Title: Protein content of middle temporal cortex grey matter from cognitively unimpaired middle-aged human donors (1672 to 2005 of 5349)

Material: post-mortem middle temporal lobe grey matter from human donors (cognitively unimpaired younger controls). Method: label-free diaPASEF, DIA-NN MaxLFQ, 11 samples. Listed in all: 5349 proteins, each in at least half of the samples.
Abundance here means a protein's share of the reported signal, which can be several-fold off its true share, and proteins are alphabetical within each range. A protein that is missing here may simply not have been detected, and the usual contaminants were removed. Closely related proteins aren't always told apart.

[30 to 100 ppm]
ACAD8 (Isobutyryl-CoA dehydrogenase, mitochondrial); ACAD9 (Complex I assembly factor ACAD9, mitochondrial); ACADSB (Short/branched chain specific acyl-CoA dehydrogenase, mitochondrial); ACO1 (Cytoplasmic aconitate hydratase); ACOT1 (Acyl-coenzyme A thioesterase 1); ACSS1 (Acetyl-coenzyme A synthetase 2-like, mitochondrial); ADGRL1 (Adhesion G protein-coupled receptor L1); AGAP1 (Isoform of Q9UPQ3, ArfGAP with GTPase domain, ankyrin repeat and PH domain 1); AGFG1 (Arf-GAP domain and FG repeat-containing protein 1).
AGPAT1 (1-acyl-sn-glycerol-3-phosphate acyltransferase alpha); AGRN (Agrin); AHNAK2 (Protein AHNAK2); AKAP10 (A-kinase anchor protein 10, mitochondrial); AKR1B1 (Aldo-keto reductase family 1 member B1); AMER2 (APC membrane recruitment protein 2); ANXA11 (Annexin A11); APLP1 (Amyloid beta precursor like protein 1); ARCN1 (Coatomer subunit delta).
ARHGAP44 (Rho GTPase-activating protein 44); ARL1 (ADP-ribosylation factor-like protein 1); ARL8A (ADP-ribosylation factor-like protein 8A); ARMCX3 (Armadillo repeat-containing X-linked protein 3); ASS1 (Argininosuccinate synthase); ATAD1 (Outer mitochondrial transmembrane helix translocase); ATG7 (Ubiquitin-like modifier-activating enzyme ATG7); ATP5IF1 (ATPase inhibitor, mitochondrial); BCKDK (Branched-chain alpha-ketoacid dehydrogenase kinase).
BCR (Breakpoint cluster region protein); BRI3BP (BRI3-binding protein); BRSK1 (Serine/threonine-protein kinase BRSK1); BZW1 (eIF5-mimic protein 2); CACNG3 (Voltage-dependent calcium channel gamma-3 subunit); CADPS2 (Calcium-dependent secretion activator 2); CALCOCO1 (Calcium-binding and coiled-coil domain-containing protein 1); CAT (Catalase); CCAR2 (Cell cycle and apoptosis regulator protein 2).
CCNYL1 (Cyclin-Y-like protein 1); CDC42BPB (Serine/threonine-protein kinase MRCK beta); CELF2 (CUGBP Elav-like family member 2); CHMP1A (Charged multivesicular body protein 1a); CHMP1B (Charged multivesicular body protein 1b); CHMP3 (Charged multivesicular body protein 3); CHP1 (Calcineurin B homologous protein 1); CIAPIN1 (Anamorsin); CISD2 (CDGSH iron-sulfur domain-containing protein 2).
CMTM4 (CKLF-like MARVEL transmembrane domain-containing protein 4); CNTFR (Ciliary neurotrophic factor receptor subunit alpha); COA3 (Cytochrome c oxidase assembly factor 3 homolog, mitochondrial); COASY (Bifunctional coenzyme A synthase); COPB1 (Coatomer subunit beta); COPS8 (COP9 signalosome complex subunit 8); COQ9 (Ubiquinone biosynthesis protein COQ9, mitochondrial); CTNNA1 (Catenin alpha-1); CUL4B (Cullin-4B).
CYBRD1 (Plasma membrane ascorbate-dependent reductase CYBRD1); D2HGDH (D-2-hydroxyglutarate dehydrogenase, mitochondrial); DCAKD (Dephospho-CoA kinase domain-containing protein); DCTN5 (Dynactin subunit 5); DDAH2 (Putative hydrolase DDAH2); DHX15 (ATP-dependent RNA helicase DHX15); DKK3 (Dickkopf-related protein 3); DLG3 (Isoform of Q92796, Discs large MAGUK scaffold protein 3); DNAJA3 (DnaJ homolog subfamily A member 3, mitochondrial).
DNAJC19 (Mitochondrial import inner membrane translocase subunit TIM14); DPM1 (Dolichol-phosphate mannosyltransferase subunit 1); DYNLL1 (Dynein light chain 1, cytoplasmic); DYNLRB1 (Dynein light chain roadblock-type 1); EARS2 (Nondiscriminating glutamyl-tRNA synthetase EARS2, mitochondrial); EEF1E1 (Eukaryotic translation elongation factor 1 epsilon-1); EFR3B (Protein EFR3 homolog B); EIF2AK2 (Interferon-induced, double-stranded RNA-activated protein kinase); EIF2S3 (Eukaryotic translation initiation factor 2 subunit 3).
EIF3F (Eukaryotic translation initiation factor 3 subunit F); EIF3L (Eukaryotic translation initiation factor 3 subunit L); EIF4A1 (Eukaryotic initiation factor 4A-I); EIF5A (Eukaryotic translation initiation factor 5A-1); ELAVL1 (ELAV-like protein 1); ELAVL2 (ELAV-like protein 2); ELOC (Elongin-C); EMC1 (Isoform of Q8N766, ER membrane protein complex subunit 1); ENPP6 (Glycerophosphocholine cholinephosphodiesterase ENPP6).
EPHB2 (Ephrin type-B receptor 2); ESD (S-formylglutathione hydrolase); EXOC1 (Exocyst complex component 1); EXOC2 (Exocyst complex component 2); EXOC3 (Exocyst complex component 3); EXOC4 (Exocyst complex component 4); EXOC6B (Exocyst complex component 6B); F8W031 (readthrough, DUF3456 domain-containing protein); FAF2 (FAS-associated factor 2).
FAM120A (Constitutive coactivator of PPAR-gamma-like protein 1); FARP1 (FERM, ARHGEF and pleckstrin domain-containing protein 1); FBXL16 (F-box/LRR-repeat protein 16); FBXL18 (F-box/LRR-repeat protein 18); FBXO41 (F-box only protein 41); FIBP (Acidic fibroblast growth factor intracellular-binding protein); FKBP3 (Peptidyl-prolyl cis-trans isomerase FKBP3); FLNA (Filamin-A); FLNB (Filamin-B).
FYN (Tyrosine-protein kinase Fyn); G3BP2 (Ras GTPase-activating protein-binding protein 2); GABARAPL1 (Gamma-aminobutyric acid receptor-associated protein-like 1); GABRA2 (Gamma-aminobutyric acid receptor subunit alpha-2); GABRB1 (Gamma-aminobutyric acid receptor subunit beta-1); GABRG2 (Gamma-aminobutyric acid receptor subunit gamma-2); GAD1 (Glutamate decarboxylase 1); GAS7 (Growth arrest-specific protein 7); GDPD1 (Lysophospholipase D GDPD1).
GGA3 (ADP-ribosylation factor-binding protein GGA3); GK (Glycerol kinase); GMPR2 (GMP reductase 2); GNG5 (Guanine nucleotide-binding protein G(I)/G(S)/G(O) subunit gamma-5); GOLGB1 (Isoform of Q14789, Golgin B1); GPRC5B (G-protein coupled receptor family C group 5 member B); GRIA1 (Glutamate receptor 1); GRIN2B (Glutamate receptor ionotropic, NMDA 2B); GRIPAP1 (Isoform of Q4V328, GRIP1 associated protein 1).
GRM2 (Metabotropic glutamate receptor 2); GRM5 (Metabotropic glutamate receptor 5); GSPT1 (Eukaryotic peptide chain release factor GTP-binding subunit ERF3A); H2AC21 (Histone H2A type 2-B); HAPLN4 (Hyaluronan and proteoglycan link protein 4); HDHD2 (Haloacid dehalogenase-like hydrolase domain-containing protein 2); HNRNPA0 (Heterogeneous nuclear ribonucleoprotein A0); HNRNPF (Heterogeneous nuclear ribonucleoprotein F); HNRNPUL2 (Heterogeneous nuclear ribonucleoprotein U-like protein 2).
HPCAL1 (Hippocalcin-like protein 1); HUWE1 (E3 ubiquitin-protein ligase HUWE1); HYCC2 (Hyccin 2); IGBP1 (Immunoglobulin-binding protein 1); IGSF9B (Protein turtle homolog B); IMPDH2 (Isoform of P12268, Inosine-5'-monophosphate dehydrogenase); INPP5A (Inositol polyphosphate-5-phosphatase A); ITGAV (Integrin alpha-V); ITPKA (Inositol-trisphosphate 3-kinase A).
ITPR2 (Inositol 1,4,5-trisphosphate-gated calcium channel ITPR2); ITSN2 (Intersectin-2); JAM2 (Junctional adhesion molecule B); KCNAB1 (Voltage-gated potassium channel subunit beta-1); KIAA1549L (UPF0606 protein KIAA1549L); KIF5B (Kinesin-1 heavy chain); KPNA6 (Importin subunit alpha-7); LCMT1 (Leucine carboxyl methyltransferase 1); LGALSL (Galectin-related protein).
LLGL1 (Lethal(2) giant larvae protein homolog 1); LMAN2 (Vesicular integral-membrane protein VIP36); LRP1 (Prolow-density lipoprotein receptor-related protein 1); LRRC8A (Volume-regulated anion channel subunit LRRC8A); LYRM4 (LYR motif-containing protein 4); MAP4K4 (Isoform of O95819, Mitogen-activated protein kinase kinase kinase kinase 4); MAP7D1 (MAP7 domain-containing protein 1); MAT2A (S-adenosylmethionine synthase isoform type-2); MCCC2 (Methylcrotonoyl-CoA carboxylase beta chain, mitochondrial).
MLF2 (Myeloid leukemia factor 2); MMAB (Corrinoid adenosyltransferase MMAB); MPP1 (55 kDa erythrocyte membrane protein); MRPL12 (Large ribosomal subunit protein bL12m); MRPS34 (Small ribosomal subunit protein mS34); MSN (Moesin); MT-CYB (Cytochrome b); MTMR1 (Phosphatidylinositol-3-phosphate phosphatase MTMR1); NACA (Nascent polypeptide-associated complex subunit alpha, muscle-specific form).
NAMPT (Nicotinamide phosphoribosyltransferase); NANS (N-acetylneuraminate-9-phosphate synthase); NAXD (ATP-dependent (S)-NAD(P)H-hydrate dehydratase); NCK2 (Cytoplasmic protein NCK2); NDUFAF2 (NADH dehydrogenase [ubiquinone] 1 alpha subcomplex assembly factor 2); NDUFAF3 (NADH dehydrogenase [ubiquinone] 1 alpha subcomplex assembly factor 3); NDUFAF4 (NADH dehydrogenase [ubiquinone] 1 alpha subcomplex assembly factor 4); NDUFS6 (NADH dehydrogenase [ubiquinone] iron-sulfur protein 6, mitochondrial); NEDD4L (E3 ubiquitin-protein ligase NEDD4-like).
NEMF (Ribosome quality control complex subunit NEMF); NF1 (Neurofibromin); NKIRAS1 (NF-kappa-B inhibitor-interacting Ras-like protein 1); NLGN3 (Neuroligin-3); NME3 (Nucleoside diphosphate kinase 3); NOMO1 (BOS complex subunit NOMO1); NQO1 (NAD(P)H dehydrogenase [quinone] 1); NRN1 (Neuritin); NUDCD3 (NudC domain-containing protein 3).
NUDT4 (Diphosphoinositol polyphosphate phosphohydrolase 2); NUMBL (Numb-like protein); NUP93 (Nuclear pore complex protein Nup93); NUTF2 (Nuclear transport factor 2); OPTN (Optineurin); PACSIN2 (Isoform of Q9UNF0, Protein kinase C and casein kinase substrate in neurons 2); PAK2 (Serine/threonine-protein kinase PAK 2); PANK4 (4'-phosphopantetheine phosphatase); PARP1 (Poly [ADP-ribose] polymerase 1).
PCDH7 (Isoform of O60245, Protocadherin 7); PCDH9 (Protocadherin-9); PCLO (Protein piccolo); PCYT2 (Ethanolamine-phosphate cytidylyltransferase); PDCD10 (Programmed cell death protein 10); PDIA4 (Protein disulfide-isomerase A4); PDPK1 (3-phosphoinositide-dependent protein kinase 1); PEX11B (Peroxisomal membrane protein 11B); PFDN2 (Prefoldin subunit 2).
PHAF1 (Phagosome assembly factor 1); PICK1 (PRKCA-binding protein); PITPNB (Phosphatidylinositol transfer protein beta isoform); PLCD1 (1-phosphatidylinositol 4,5-bisphosphate phosphodiesterase delta-1); PLEKHA1 (Pleckstrin homology domain-containing family A member 1); PLEKHB1 (Pleckstrin homology domain-containing family B member 1); PMP2 (Myelin P2 protein); PMPCA (Mitochondrial-processing peptidase subunit alpha); PPM1A (Protein phosphatase 1A).
PPOX (Protoporphyrinogen oxidase); PPP1R21 (Protein phosphatase 1 regulatory subunit 21); PPP5C (Serine/threonine-protein phosphatase 5); PRKAR1B (cAMP-dependent protein kinase type I-beta regulatory subunit); PRKRA (Interferon-inducible double-stranded RNA-dependent protein kinase activator A); PRPF19 (Pre-mRNA-processing factor 19); PSMB7 (Proteasome subunit beta type-7); PSMD6 (26S proteasome non-ATPase regulatory subunit 6); PTGES3 (Prostaglandin E synthase 3).
PTGR3 (Prostaglandin reductase 3); PTP4A1 (Protein tyrosine phosphatase type IVA 1); PTPN4 (Tyrosine-protein phosphatase non-receptor type 4); PTPRA (Receptor-type tyrosine-protein phosphatase alpha); PTPRD (Receptor-type tyrosine-protein phosphatase delta); PTPRF (Receptor-type tyrosine-protein phosphatase F); QKI (KH domain-containing RNA-binding protein QKI); RAB12 (Isoform of Q6IQ22, RAB12, member RAS oncogene family); RAB22A (Ras-related protein Rab-22A).
RAB3GAP1 (Rab3 GTPase-activating protein catalytic subunit); RABEP1 (Rab GTPase-binding effector protein 1); RABIF (Guanine nucleotide exchange factor MSS4); RABL6 (Rab-like protein 6); RAD23B (UV excision repair protein RAD23 homolog B); RAE1 (mRNA export factor RAE1); RBM14 (RNA-binding protein 14); RCAN1 (Calcipressin-1); RCN2 (Reticulocalbin-2).
RELCH (RAB11-binding protein RELCH); RMND1 (Required for meiotic nuclear division protein 1 homolog); RPL17 (Large ribosomal subunit protein uL22); RPLP2 (Large ribosomal subunit protein P2); RRAGC (Ras-related GTP-binding protein C); RTRAF (RNA transcription, translation and transport factor protein); RUFY2 (RUN and FYVE domain-containing protein 2); RUNDC3A (RUN domain-containing protein 3A); SARS2 (Serine--tRNA ligase, mitochondrial).
SBDS (Ribosome maturation protein SBDS); SDHD (Succinate dehydrogenase [ubiquinone] cytochrome b small subunit, mitochondrial); SEC24C (Protein transport protein Sec24C); SERPINB6 (Isoform of P35237, Serpin family B member 6); SF3B3 (Splicing factor 3B subunit 3); SH3BGRL2 (SH3 domain-binding glutamic acid-rich-like protein 2); SHISA4 (Protein shisa-4); SHMT2 (Serine hydroxymethyltransferase, mitochondrial); SKIC2 (Superkiller complex protein 2).
SLC17A6 (Vesicular glutamate transporter 2); SLC25A20 (Mitochondrial carnitine/acylcarnitine carrier protein); SLC30A1 (Proton-coupled zinc antiporter SLC30A1); SLC35A4 (SLC35A4 upstream open reading frame protein); SLC4A1 (Band 3 anion transport protein); SLC9A6 (Sodium/hydrogen exchanger 6); SLIRP (SRA stem-loop-interacting RNA-binding protein, mitochondrial); SMAP2 (Stromal membrane-associated protein 2); SMARCA5 (SWI/SNF-related matrix-associated actin-dependent regulator of chromatin subfamily A member 5).
SNAP29 (Synaptosomal-associated protein 29); SNRPA (U1 small nuclear ribonucleoprotein A); SNRPD1 (Small nuclear ribonucleoprotein Sm D1); SNX17 (Sorting nexin-17); SNX27 (Sorting nexin-27); SNX5 (Sorting nexin-5); SORBS2 (Sorbin and SH3 domain-containing protein 2); SPTB (Spectrin beta chain, erythrocytic); SRGAP2 (SLIT-ROBO Rho GTPase-activating protein 2).
SRM (Spermidine synthase); SRP14 (Signal recognition particle 14 kDa protein); SRPRB (Signal recognition particle receptor subunit beta); SSR1 (Translocon-associated protein subunit alpha); STAMBP (STAM-binding protein); STAT1 (Signal transducer and activator of transcription 1-alpha/beta); STIM1 (Stromal interaction molecule 1); STK25 (Serine/threonine-protein kinase 25); STK38L (Serine/threonine-protein kinase 38-like).
STMN2 (Stathmin-2); STUB1 (E3 ubiquitin-protein ligase CHIP); STX4 (Syntaxin-4); STX6 (Syntaxin-6); SULT4A1 (Sulfotransferase 4A1); SVOP (Synaptic vesicle 2-related protein); TAOK2 (Serine/threonine-protein kinase TAO2); TARS1 (Threonine--tRNA ligase 1, cytoplasmic); TBCC (Tubulin-specific chaperone C).
TECR (Very-long-chain enoyl-CoA reductase); THEM6 (Protein THEM6); TINAGL1 (Tubulointerstitial nephritis antigen-like); TMEM109 (Voltage-gated monoatomic cation channel TMEM109); TMEM14C (Transmembrane protein 14C); TMEM70 (Transmembrane protein 70, mitochondrial); TMOD1 (Tropomodulin-1); TNS1 (Tensin-1); TSNAX (Translin-associated protein X).
TUSC2 (Tumor suppressor candidate 2); TXN (Thioredoxin); TXNDC17 (Thioredoxin domain-containing protein 17); TXNRD2 (Thioredoxin reductase 2, mitochondrial); U2AF2 (Splicing factor U2AF 65 kDa subunit); UBA3 (NEDD8-activating enzyme E1 catalytic subunit); UBA6 (Ubiquitin-like modifier-activating enzyme 6); UBLCP1 (Ubiquitin-like domain-containing CTD phosphatase 1); UBQLN1 (Ubiquilin-1).
UBQLN2 (Ubiquilin-2); UBR4 (E3 ubiquitin-protein ligase UBR4); UCHL5 (Isoform of Q9Y5K5, Ubiquitin carboxyl-terminal hydrolase); UFL1 (E3 UFM1-protein ligase 1); UGGT1 (UDP-glucose:glycoprotein glucosyltransferase 1); UNC13A (Protein unc-13 homolog A); UPF1 (Regulator of nonsense transcripts 1); UQCC1 (Ubiquinol-cytochrome c reductase complex assembly factor 1); UQCR11 (Cytochrome b-c1 complex subunit 10).
VAC14 (Protein VAC14 homolog); VBP1 (Prefoldin subunit 3); VKORC1L1 (Isoform of Q8N0U8, vitamin-K-epoxide reductase (warfarin-sensitive)); VPS13C (Intermembrane lipid transfer protein VPS13C); VPS16 (Vacuolar protein sorting-associated protein 16 homolog); VPS52 (Vacuolar protein sorting-associated protein 52 homolog); VPS53 (Vacuolar protein sorting-associated protein 53 homolog); VWA8 (von Willebrand factor A domain-containing protein 8); WARS1 (Tryptophan--tRNA ligase, cytoplasmic).
WASHC4 (WASH complex subunit 4); WASL (Actin nucleation-promoting factor WASL); WBP2 (WW domain-binding protein 2); WDR44 (WD repeat-containing protein 44); WIPI2 (WD repeat domain phosphoinositide-interacting protein 2); WNK1 (Serine/threonine-protein kinase WNK1); XPNPEP1 (Xaa-Pro aminopeptidase 1); ZC3H15 (Zinc finger CCCH domain-containing protein 15); ZC3HAV1 (Zinc finger CCCH-type antiviral protein 1).
ZMPSTE24 (CAAX prenyl protease 1 homolog).